Rattus norvegicus Lypd10, Ly6/PLAUR domain containing 10

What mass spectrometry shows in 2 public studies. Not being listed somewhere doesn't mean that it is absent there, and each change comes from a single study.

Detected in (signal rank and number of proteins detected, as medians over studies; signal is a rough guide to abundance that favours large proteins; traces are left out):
- testis  #390 of 4400 (2 studies, 290 to 480)

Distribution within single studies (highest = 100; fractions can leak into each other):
- testis 100

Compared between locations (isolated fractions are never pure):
- testis vs kidney, in Rattus norvegicus: quantified only in testis (n=4)